**MAPKAPK3 – MAP kinase-activated protein kinase 3 in Homo sapiens [Q16644] (entries 1 to 188 of 376)**

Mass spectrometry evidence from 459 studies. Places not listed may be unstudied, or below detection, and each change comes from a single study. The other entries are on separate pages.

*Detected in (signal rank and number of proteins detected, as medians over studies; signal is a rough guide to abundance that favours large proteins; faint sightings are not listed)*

- pelvis bone marrow | #800 of 5500 (1 study)
- vertebra bone marrow | #970 of 5400 (1 study)
- U1 cells (Homo sapiens with Human immunodeficiency virus 1) | #1200 of 6400 (1 study)
- peripheral blood leukocytes | #930 of 4100 (1 study)
- CD4+ CAR-T cells | #1100 of 5100 (1 study)
- KG-1a cells | #1200 of 6000 (1 study)
- intermediate monocytes | #1000 of 4100 (1 study)
- OCI cells | #890 of 2900 (1 study)
- HEL cells | #1300 of 5500 (1 study)
- neutrophils | #990 of 3100 (4 studies, 770 to 1200)
- bone marrow | #1100 of 3800 (2 studies, 1000 to 1300)
- LS1034 cells | #1600 of 7900 (1 study)
- U937 cells | #1500 of 5400 (6 studies, 960 to 2000)
- SKM-1 cells | #1600 of 6000 (1 study)
- mature monocyte-derived dendritic cells (Homo sapiens with human herpesvirus 1) | #1200 of 3800 (1 study)
- AML cells | #1600 of 6000 (3 studies, 1400 to 2000)
- LM2 cells | #1800 of 7400 (1 study)
- KG-1 cells | #1600 of 6000 (1 study)
- PL-21 cells | #1600 of 5700 (1 study)
- mature monocyte-derived dendritic cells (Homo sapiens with human herpesvirus 2) | #1300 of 3800 (1 study)
- OCI-AML5 cells | #1700 of 5900 (1 study)
- HFFF-TERT fibroblasts (Homo sapiens with Human betaherpesvirus 5) | #1900 of 7800 (1 study)
- SIG-M5 cells | #1800 of 5800 (1 study)
- SNU-C5 cells (Homo sapiens with Escherichia coli) | #2200 of 9100 (1 study)
- low-density neutrophils | #1300 of 3200 (1 study)
- mobilized peripheral blood CD34+ cells | #2100 of 8300 (1 study)
- leukemic stem/progenitor cells | #2100 of 7800 (1 study)
- peripheral blood mononuclear cells | #1800 of 6100 (4 studies, 1500 to 2300)
- SNU-C5 cells | #2100 of 8000 (1 study)
- ME-1 cells | #1800 of 5800 (1 study)
- H9 embryonic stem cells | #1600 of 4600 (1 study)
- blood neutrophils | #1500 of 3800 (9 studies, middle half 1100 to 1600)
- platelets | #1400 of 3500 (5 studies, 830 to 1600)
- colon cancer cells | #1900 of 6100 (1 study)
- monocytes | #1300 of 2900 (4 studies, 1100 to 1700)
- SEM cells | #2200 of 8100 (1 study)
- microglia | #2100 of 7200 (1 study)
- KBM-7 cells | #2200 of 7500 (1 study)
- SW480 cells | #2300 of 7900 (5 studies, 2000 to 4000)
- THP-1 cells | #2000 of 6100 (8 studies, middle half 1900 to 2200)
- GP2d cells | #2000 of 6200 (1 study)
- TEX cells | #2100 of 6800 (1 study)
- MEG-01 cells | #2200 of 7300 (2 studies, 2000 to 2400)
- OV81.2 cells | #2200 of 7200 (1 study)
- PLB-985 cells | #2000 of 5900 (1 study)
- 1321N1 cells | #2800 of 11000 (1 study)
- monocyte-derived mature dendritic cells (Homo sapiens with Human alphaherpesvirus 2) | #1700 of 3900 (1 study)
- mature monocyte-derived dendritic cells | #1600 of 3800 (1 study)
- iPSC-derived microglia | #1800 of 4800 (4 studies, 870 to 3000)
- renal proximal tubular epithelial cells (Homo sapiens with BK polyomavirus) | #2300 of 7500 (1 study)
- renal proximal tubular epithelial cells | #2400 of 7500 (1 study)
- T cells | #1800 of 4400 (5 studies, 1500 to 2900)
- monocyte-derived mature dendritic cells (Homo sapiens with Human alphaherpesvirus 1) | #1700 of 3900 (1 study)
- monocyte-derived mature dendritic cells | #1700 of 3900 (1 study)
- stratum corneum | #1600 of 3500 (1 study)
- DLD-1 cells | #2600 of 8900 (3 studies, 2400 to 3300)
- Caki-2 cells | #1600 of 3300 (1 study)
- HCT-15 cells | #2000 of 5400 (1 study)
- Kasumi-1 cells | #1900 of 4500 (3 studies, 710 to 2100)
- RKO cells | #2200 of 6500 (6 studies, 1800 to 3000)
- AML blasts | #2100 of 5800 (2 studies, 1900 to 2300)
- T-ALL cells | #2400 of 7500 (1 study)
- HEL92.1.7 cells | #2100 of 5800 (1 study)
- peripheral blood AML blasts | #2100 of 5500 (1 study)
- Mast97 cells | #2600 of 8700 (1 study)
- SW480 and SW620 cells | #1700 of 3700 (1 study)
- organotypic epidermis | #2300 of 6700 (1 study)
- heart left ventricle | #2400 of 6800 (2 studies, 1500 to 3200)
- skin mast cells | #1500 of 2900 (1 study)
- CD8+ T cell clones | #1500 of 2800 (1 study)
- monocyte-derived macrophages | #2100 of 5000 (8 studies, middle half 1400 to 2300)
- colorectal cancer organoids | #2300 of 6300 (2 studies, 2200 to 2500)
- HCCLM3 cells | #2200 of 5800 (1 study)
- SET-2 cells | #2300 of 5900 (1 study)
- CD34+ hematopoietic stem/progenitor cells | #2400 of 7000 (1 study)
- MM6 cells | #2300 of 5900 (1 study)
- H441 cells | #2600 of 7700 (2 studies, 2500 to 2700)
- monocytes (Homo sapiens with Zika virus) | #1600 of 2800 (1 study)
- OECM-1 cells | #2400 of 6700 (1 study)
- adipose tissue mast cells | #1600 of 3000 (1 study)
- myocardium | #1600 of 2800 (1 study)
- SW620 cells | #2600 of 7300 (2 studies, 2200 to 2900)
- skin organoid epidermis | #2500 of 7100 (1 study)
- OCI-AML2 cells | #2400 of 6100 (1 study)
- left ventricle myocardium | #1600 of 2700 (2 studies, 1500 to 1700)
- iPSC-derived macrophages | #2200 of 5300 (3 studies, 1300 to 2700)
- MV4-11 cells | #2400 of 6300 (6 studies, 1800 to 3400)
- right ventricle myocardium | #1600 of 2600 (1 study)
- NB4 cells | #2200 of 4900 (2 studies, 1900 to 2500)
- foreskin fibroblasts | #2600 of 7200 (1 study)
- CD8+ CAR-T cells | #2500 of 6400 (1 study)
- MDA-MB-231 cells | #2400 of 5700 (22 studies, middle half 2000 to 2800)
- pleura | #2300 of 5500 (1 study)
- mammary epithelial and breast cancer cell lines | #2100 of 4300 (1 study)
- lymphoma cell lines | #3000 of 9100 (1 study)
- Mono-Mac-6 cells | #2500 of 6000 (1 study)
- GAMG cells | #2700 of 7000 (2 studies, 2200 to 3100)
- left ventricle | #2200 of 4700 (4 studies, 2100 to 2800)
- PC-3 cells | #2600 of 6400 (9 studies, middle half 1800 to 2700)
- THP-1 macrophages (Homo sapiens with Vaccinia virus) | #2700 of 7200 (1 study)
- NCI-H1975 cells | #2900 of 7900 (1 study)
- ML-2 cells | #2500 of 5800 (1 study)
- OCI-AML3 cells | #2200 of 4300 (3 studies, 2100 to 2500)
- giant cell tumor of bone cells | #2800 of 7000 (1 study)
- BLM cells | #2900 of 7700 (1 study)
- Jurkat cells | #2700 of 6500 (13 studies, middle half 2100 to 3000)
- Hs 578T cells | #2500 of 5500 (1 study)
- HL-60 cells | #2500 of 5700 (3 studies, 1900 to 2800)
- peripheral blood leukemia cells | #2500 of 5600 (3 studies, 2100 to 3300)
- left atrium | #2500 of 5300 (1 study)
- EOL-1 cells | #2600 of 5900 (1 study)
- HAP1 cells | #2900 of 7100 (9 studies, middle half 2300 to 3700)
- skeletal muscle | #2100 of 3700 (2 studies, 1900 to 2300)
- bone marrow mesenchymal stem cells | #2900 of 7100 (1 study)
- OMM2.5 cells | #2000 of 3400 (1 study)
- OE33 cells | #2500 of 5500 (1 study)
- osteoblasts | #2900 of 7100 (1 study)
- SCaBER cells | #2500 of 5400 (1 study)
- right atrium | #2500 of 5200 (2 studies, 2400 to 2600)
- low-grade serous ovarian cancer cells | #2000 of 3400 (1 study)
- MAST109 cells | #3200 of 8700 (1 study)
- KCNR cells | #3200 of 8700 (1 study)
- pelvis | #2600 of 5400 (1 study)
- THP-1 macrophages | #2600 of 5500 (6 studies, 2400 to 3000)
- A431 cells | #3100 of 7900 (3 studies, 2400 to 4700)
- keratinocytes | #2300 of 4500 (2 studies, 2200 to 2500)
- MCF10A cells | #3000 of 7400 (3 studies, 2600 to 4400)
- MOLM-13 cells | #3100 of 7600 (2 studies, 2600 to 3600)
- embryoid bodies | #3000 of 7200 (1 study)
- macrophages | #2200 of 3600 (2 studies)
- QBI-293 cells | #3000 of 7000 (1 study)
- urothelial cells (Homo sapiens with BK polyomavirus) | #3100 of 7500 (1 study)
- U-87 MG cells | #3200 of 7900 (2 studies, 3100 to 3300)
- EGI-1 cells | #2800 of 5800 (1 study)
- KM12C cells | #3000 of 6800 (1 study)
- THP-1 cells (Homo sapiens with Semliki Forest virus) | #2600 of 4900 (1 study)
- HaCaT cells (Homo sapiens with Human alphaherpesvirus 1) | #2800 of 5800 (1 study)
- U2OS cells | #3000 of 6700 (12 studies, middle half 2200 to 3500)
- interventricular septum | #2700 of 5400 (1 study)
- AsPC-1 cells | #2700 of 5300 (2 studies, 1900 to 3600)
- N/TERT keratinocytes | #2500 of 4700 (1 study)
- lung | #3500 of 8800 (3 studies, 3100 to 4100)
- skin fibroblasts | #3100 of 6800 (2 studies, 3000 to 3100)
- luminal progenitor cells | #2800 of 5800 (1 study)
- urothelial cells | #3200 of 7500 (1 study)
- heart | #2500 of 4300 (2 studies, 2300 to 2700)
- NALM-6 cells | #3400 of 8100 (1 study)
- MEL202 R625G-DEG cells | #3300 of 7900 (1 study)
- fibroblasts (Homo sapiens with human cytomegalovirus) | #3100 of 6600 (1 study)
- cancer cell lines | #3200 of 6900 (2 studies, 2500 to 3800)
- soleus muscle | #2300 of 3600 (1 study)
- MOLT-4 cells | #2700 of 5000 (1 study)
- CD4+CCR6+ T cells | #2700 of 5000 (1 study)
- thyroid gland | #2400 of 4000 (1 study)
- osteosarcoma cells | #3300 of 7100 (1 study)
- 1BR3-hTERT cells | #3300 of 7400 (1 study)
- HEK293T cells | #3300 of 7000 (14 studies, middle half 2700 to 3700)
- EBC-1 cells | #3300 of 7100 (1 study)
- Ishikawa cells | #2500 of 3900 (1 study)
- hTERT RPE-1 cells | #3500 of 7800 (2 studies, 2900 to 4100)
- bronchial epithelial cells | #2700 of 4600 (2 studies, 2100 to 3300)
- bronchial epithelial cells (Homo sapiens with Severe acute respiratory syndrome coronavirus 2) | #2900 of 5400 (1 study)
- prostate cancer cells | #3900 of 9600 (1 study)
- cultured breast cell line | #3300 of 6900 (1 study)
- RPTEC/TERT1 cells | #2500 of 4000 (1 study)
- SK-OV-3 cells | #2700 of 4400 (4 studies, 1600 to 3300)
- CD34+ bone marrow cells | #2600 of 4100 (1 study)
- KM12SM cells | #3300 of 6700 (1 study)
- SW1463 cells | #3800 of 8600 (1 study)
- embryonic stem cells | #3900 of 9000 (3 studies, 2100 to 4400)
- skin | #3000 of 5200 (1 study)
- vertebra | #3100 of 5700 (1 study)
- kidney tubular epithelial cells | #3900 of 9200 (1 study)
- KM12 cells | #3000 of 5500 (2 studies, 1400 to 4700)
- HCT116 cells | #3400 of 6700 (19 studies, middle half 3000 to 3800)
- esophagus | #3200 of 6000 (1 study)
- SK-MEL-2 cells | #3300 of 6600 (1 study)
- bronchoalveolar lavage fluid | #2800 of 4600 (1 study)
- OVCAR-8 cells | #3300 of 6300 (2 studies, 2600 to 4000)
- MRC-5 cells (Homo sapiens with Simian adenovirus Y25 with Severe acute respiratory syndrome coronavirus 2) | #3200 of 5900 (1 study)
- pluripotent stem cells | #3100 of 5600 (1 study)
- skull bone marrow | #2800 of 4300 (1 study)
- HT-1080 cells | #3500 of 6900 (2 studies, 2700 to 4400)
- bronchial epithelial cells (Homo sapiens with Severe acute respiratory syndrome-related coronavirus) | #3100 of 5400 (1 study)
- NCI-H2030 cells | #3200 of 5600 (2 studies)
- CD4+ T cells | #3800 of 7700 (2 studies, 2300 to 5300)
- MDA-MB-468 cells | #4000 of 8800 (2 studies, 4000 to 4100)
- ovarian tumor | #4100 of 8900 (1 study)